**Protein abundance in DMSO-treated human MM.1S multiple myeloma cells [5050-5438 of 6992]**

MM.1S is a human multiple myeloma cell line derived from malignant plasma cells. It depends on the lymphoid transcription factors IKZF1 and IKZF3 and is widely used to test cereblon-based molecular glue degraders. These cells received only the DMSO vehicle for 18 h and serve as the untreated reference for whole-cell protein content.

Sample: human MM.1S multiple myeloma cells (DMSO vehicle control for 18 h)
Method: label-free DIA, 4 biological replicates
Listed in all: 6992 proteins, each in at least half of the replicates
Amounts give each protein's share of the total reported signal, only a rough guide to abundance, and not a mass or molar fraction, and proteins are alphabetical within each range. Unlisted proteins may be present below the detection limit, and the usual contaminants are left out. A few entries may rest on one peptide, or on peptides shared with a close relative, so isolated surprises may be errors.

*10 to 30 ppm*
ACYP2 [P14621]; ADAM8 [P78325]; AP5B1 [Q2VPB7]; APBA2 [Q99767]; ATF7 [P17544]; ATXN1 [P54253]; ATXN1L [P0C7T5]; BARD1 [Q99728]; BLM [P54132]; BNIP2 [Q12982]; C1orf174 [Q8IYL3]; CABIN1 [Q9Y6J0]; CDC42BPB [Q9Y5S2]; CENPN [Q96H22].
CENPQ [Q7L2Z9]; CEP76 [Q8TAP6]; CETN3 [O15182]; CHCHD6 [Q9BRQ6]; CHDH [Q8NE62]; CHKB [Q9Y259]; CLPTM1 [O96005]; COA3 [Q9Y2R0]; CPS1 [P31327]; CRCP [O75575]; DEAF1 [O75398]; DIP2A [Q14689]; DNMBP [Q6XZF7]; DUSP3 [P51452].
DXO [O77932]; ECT2 [Q9H8V3]; EMC1 [Q8N766]; ENOSF1 [Q7L5Y1]; ERCC3 [P19447]; EXD2 [Q9NVH0]; FAM117A [Q9C073]; FBXL12 [Q9NXK8]; FBXO11 [Q86XK2]; FBXO45 [P0C2W1]; FEM1A [Q9BSK4]; FPGT [O14772]; FUCA2 [Q9BTY2]; GTPBP3 [Q969Y2].
HAUS6 [Q7Z4H7]; HEATR6 [Q6AI08]; HECA [Q9UBI9]; HINT3 [Q9NQE9]; HMBOX1 [Q6NT76]; HMG20B [Q9P0W2]; HMOX1 [P09601]; IGSF8 [Q969P0]; ITPRID2 [P28290]; KBTBD4 [Q9NVX7]; KDM6A [O15550]; LAX1 [Q8IWV1]; LGALS3 [P17931]; LPA [P08519].
LPP [Q93052]; MAP3K7 [O43318]; MED11 [Q9P086]; MED26 [O95402]; MED28 [Q9H204]; METTL15 [A6NJ78]; MINDY3 [Q9H8M7]; MRM2 [Q9UI43]; MRNIP [Q6NTE8]; MTG2 [Q9H4K7]; MYH11 [P35749]; NCF4 [Q15080]; NDUFB5 [O43674]; NEK1 [Q96PY6].
NRDE2 [Q9H7Z3]; NUMB [P49757]; OPLAH [O14841]; OXLD1 [Q5BKU9]; PARD6G/PARD6B/PARD6A [Q9BYG4]; PDK2 [Q15119]; PHF12 [Q96QT6]; PIK3CA [P42336]; PLEKHA7 [E9PKC0]; PLOD1 [Q02809]; PLS1 [Q14651]; PMS1 [P54277]; PMS2 [P54278]; PPP1R12B [O60237].
PPP1R35 [Q8TAP8]; PRR15 [Q8IV56]; PTPA [A0A804CD06]; PWWP2A [Q96N64]; PWWP3A [Q2TAK8]; RAB3A [P20336]; RALGAPA1 [Q6GYQ0]; RAP2A/RAP2B/RAP2C [P10114]; RBPJ [Q06330]; RIDA [P52758]; RLIM [Q9NVW2]; RNF115 [Q9Y4L5]; RNF121 [Q9H920]; RNF169 [Q8NCN4].
RPS6KA4 [O75676]; RRN3 [Q9NYV6]; RTTN [Q86VV8]; SCNM1 [Q9BWG6]; SEL1L [Q9UBV2]; SENP7 [Q9BQF6]; SHARPIN [Q9H0F6]; SIL1 [Q9H173]; SMARCAL1 [Q9NZC9]; SPINDOC [Q9BUA3]; SPRYD7 [Q5W111]; SS18L2 [Q9UHA2]; STARD10 [Q9Y365]; STK11 [Q15831].
STK11IP [Q8N1F8]; STK32B [Q9NY57]; SURF1 [Q15526]; SYNE2 [Q8WXH0]; SYPL1 [Q16563]; TAF3 [Q5VWG9]; TANGO6 [Q9C0B7]; TAP2 [Q03519]; TATDN3 [Q17R31]; TEC [P42680]; TECPR1 [Q7Z6L1]; TMED10 [P49755]; TMEM102 [Q8N9M5]; TNRC18 [O15417].
TOR2A [Q8N2E6]; TTC21A [Q8NDW8]; TWNK [Q96RR1]; TYMP [P19971]; WDR20 [Q8TBZ3]; WDR62 [O43379]; ZZZ3 [Q8IYH5].

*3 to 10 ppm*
ABRAXAS1 [Q6UWZ7]; ACOX3 [O15254]; ACTN4 [F5GXS2]; AFDN [P55196]; AKTIP [Q9H8T0]; ALKBH3 [Q96Q83]; AMBRA1 [Q9C0C7]; ANKIB1 [Q9P2G1]; ANKLE2 [Q86XL3]; ANKMY2 [Q8IV38]; ANKRD12 [Q6UB98]; ANKRD13A [Q8IZ07].
ANKRD16 [Q6P6B7]; ANKRD30B [Q9BXX2]; ANKS1A [Q92625]; ANO4 [Q32M45]; AP1S3 [Q96PC3]; APBB1IP [Q7Z5R6]; APOBEC3H [Q6NTF7]; ARHGAP19 [Q14CB8]; ATG4A [Q8WYN0]; ATG4C [Q96DT6]; ATXN7L3B [Q96GX2]; B3GLCT [Q6Y288].
BACH1 [O14867]; BAZ1A [Q9NRL2]; BCL9L [Q86UU0]; BIRC2 [Q13490]; BLTP3B [A0JNW5]; BMAL1 [O00327]; BMP2K [Q9NSY1]; BRIP1 [Q9BX63]; BRMS1 [Q9HCU9]; C3orf38 [Q5JPI3]; CAMSAP1 [Q5T5Y3]; CAMSAP3 [Q9P1Y5].
CARD11 [Q9BXL7]; CCDC144A/CCDC144BP [A2RUR9]; CCDC174 [Q6PII3]; CCDC59 [Q9P031]; CCDC7 [Q96M83]; CCNC [P24863]; CCND2 [P30279]; CCNDBP1 [O95273]; CCNH [P51946]; CCNL1 [Q9UK58]; CCNL2 [Q96S94]; CDC42BPA [Q5VT25].
CDC42EP3 [Q9UKI2]; CDK7 [P50613]; CENPU [Q71F23]; CFAP92 [A0A2R8YFM9]; CHTF8 [P0CG13]; CISD3 [P0C7P0]; CIT [O14578]; CLEC16A [Q2KHT3]; CMTR2 [Q8IYT2]; COP1 [Q8NHY2]; CRAT [P43155]; CRTC3 [Q6UUV7].
CRYL1 [Q9Y2S2]; CSPP1 [Q1MSJ5]; DCAF11 [Q8TEB1]; DCLRE1C [Q96SD1]; DENND5B [Q6ZUT9]; DEPDC5 [O75140]; DHCR7 [Q9UBM7]; DHRS7 [Q9Y394]; DHTKD1 [Q96HY7]; DIS3L [Q8TF46]; DNAH8 [Q96JB1]; DNAJB9 [Q9UBS3].
DNTTIP1 [Q9H147]; DONSON [Q9NYP3]; DPH5 [Q9H2P9]; DPYSL3 [Q14195]; DROSHA [Q9NRR4]; DUSP11 [O75319]; ECE1 [P42892]; EFR3A [Q14156]; EIF1B [O60739]; EPDR1 [Q9UM22]; EPN2 [O95208]; ERLIN2 [O94905].
FAM169A [Q9Y6X4]; FAM53C [Q9NYF3]; FASTKD1 [Q53R41]; FBXO28 [Q9NVF7]; FBXO42 [Q6P3S6]; FBXW9 [Q5XUX1]; FCRLA [Q7L513]; FGD4 [E9PJX4]; FN1 [P02751]; FNTB [P49356]; FSD1L [Q9BXM9]; GAN [Q9H2C0].
GBP4 [Q96PP9]; GFAP [K7EPT8]; GLOD4 [I3L1F4]; GMEB2 [Q9UKD1]; GMIP [Q9P107]; GNG2 [P59768]; GOLGA1 [Q92805]; GOLM1 [Q8NBJ4]; GRAMD1C [Q8IYS0]; GTF2H5 [Q6ZYL4]; H6PD [O95479]; HAUS5 [O94927].
HAUS8 [Q9BT25]; HDAC10 [Q969S8]; HDAC5 [Q9UQL6]; ICAM2 [P13598]; IFT27 [Q9BW83]; ILRUN [Q9H6K1]; IMPACT [Q9P2X3]; INO80B [Q9C086]; IP6K1 [Q92551]; IRAG2 [Q12912]; IRF9 [Q00978]; JADE1 [Q6IE81].
JMJD1C [Q15652]; KANSL1 [Q7Z3B3]; KCTD9 [Q7L273]; KDM2B [Q8NHM5]; KMT2B [Q9UMN6]; LEMD2 [Q8NC56]; LYRM1 [O43325]; MAML2 [Q8IZL2]; MAN2B2 [Q9Y2E5]; MBD4 [O95243]; MELK [Q14680]; MGAT1 [P26572].
MITF [O75030]; MLYCD [O95822]; MPLKIP [Q8TAP9]; MRTFB [Q9ULH7]; MSRB2 [Q9Y3D2]; MT2A/MT1E/MT1G/… [P02795]; MTIF3 [Q9H2K0]; MTMR9 [Q96QG7]; MUC5AC/MUC2/MUC5B [P98088]; MYEF2 [A0A0A0MQW0]; MYO7B [Q6PIF6]; NCLN [Q969V3].
NDUFAF1 [Q9Y375]; NDUFB3 [O43676]; NEDD4L [Q96PU5]; NEMF [O60524]; NEURL4 [Q96JN8]; NMT2 [O60551]; NPRL2 [Q8WTW4]; NUAK1 [O60285]; NUDT10/NUDT11 [Q8NFP7]; OBI1 [Q5W0B1]; OCIAD2 [Q56VL3]; PASK [Q96RG2].
PBX2 [P40425]; PDZD11 [Q5EBL8]; PEX6 [Q13608]; PGM2L1 [Q6PCE3]; PHAF1 [Q9BSU1]; PHC2 [Q8IXK0]; PIK3R1 [P27986]; PJA2 [O43164]; PLEKHF1 [Q96S99]; PNPLA8 [Q9NP80]; POC5 [Q8NA72]; POLG2 [Q9UHN1].
POLH [Q9Y253]; POT1 [Q9NUX5]; PPM1D [O15297]; PPP1R13L [Q8WUF5]; PRMT9 [Q6P2P2]; PRNP [P04156]; PRORP [O15091]; PRUNE2 [Q8WUY3]; PTCD1 [O75127]; PTPRE [P23469]; PTTG1IP [P53801]; QNG1 [Q5T6V5].
QPCT [Q16769]; RAD51 [Q06609]; RALGAPB [Q86X10]; RARA [P10276]; RBFOX2 [O43251]; RBM41 [Q96IZ5]; RC3H1 [Q5TC82]; RCCD1 [A6NED2]; RDH11 [Q8TC12]; RECQL4 [O94761]; REPS2 [Q8NFH8]; RFX1/RFX2/RFX3 [P22670].
RIPK3 [Q9Y572]; RP2 [O75695]; RTN3 [O95197]; RUNX3 [Q13761]; SELENOK [Q9Y6D0]; SERPINH1 [P50454]; SETD6 [Q8TBK2]; SHROOM1 [Q2M3G4]; SKP2 [Q13309]; SLC12A2 [P55011]; SLC12A4 [Q9UP95]; SLC16A1 [P53985].
SLC2A1 [P11166]; SMPDL3A [Q92484]; SOWAHC [Q53LP3]; SP3 [Q02447]; SPATS2L [C9JGM8]; STARD9 [Q9P2P6]; STIL [Q15468]; STX8 [Q9UNK0]; SUPT20H [Q8NEM7]; SYNJ1 [O43426]; TANK [Q92844]; TARBP1 [Q13395].
TENT5C [Q5VWP2]; TEP1 [Q99973]; THBS1 [P07996]; TK2 [O00142]; TLK1 [Q9UKI8]; TMEM230 [Q96A57]; TOM1L1 [O75674]; TP53I3 [Q53FA7]; TP53INP1 [Q96A56]; TRABD [Q9H4I3]; TRAF7 [Q6Q0C0]; TRAFD1 [O14545].
TRIM33 [Q9UPN9]; TRIOBP [Q9H2D6]; TRMT13 [Q9NUP7]; TRRAP [F2Z2U4]; TSPYL1 [Q9H0U9]; TSR3 [Q9UJK0]; TTF2 [Q9UNY4]; TUBB1 [Q9H4B7]; TYK2 [P29597]; UBR3 [Q6ZT12]; UPF3A [Q9H1J1]; UQCC1 [Q9NVA1].
UQCC3 [Q6UW78]; USP25 [Q9UHP3]; UXT [Q9UBK9]; VARS2 [Q5ST30]; WASHC2C [Q9Y4E1]; WDR24 [Q96S15]; WDR87 [Q6ZQQ6]; WRAP73 [Q9P2S5]; XPA [P23025]; YPEL5 [P62699]; ZBTB7A [O95365]; ZC3H14 [H0YJA2].
ZC3HAV1 [C9J6P4]; ZDHHC3 [Q9NYG2]; ZNFX1 [Q9P2E3]; ZRSR2 [Q15696].